**Thr-Ser**

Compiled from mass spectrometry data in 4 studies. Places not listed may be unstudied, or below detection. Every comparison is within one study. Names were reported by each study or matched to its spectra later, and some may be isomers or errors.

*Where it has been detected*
cultured cells (Eggerthella lenta) [1 study]
cultured cells (Fusobacterium nucleatum) [1 study]
jejunum lumen (Homo sapiens) [1 study]
intestinal lumen (Homo sapiens) [1 study]
stool (Homo sapiens) [1 study]
feces (Mus musculus) [1 study]

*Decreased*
anaerobic liquid cultures of Eggerthella lenta (cells and medium) | 48 h vs 6 h of growth in BHI-R medium | 1.5× (n=3)
anaerobic liquid cultures of Eggerthella lenta (cells and medium) | 48 h vs 6 h of growth in CHG-R medium | 1.6× (n=3)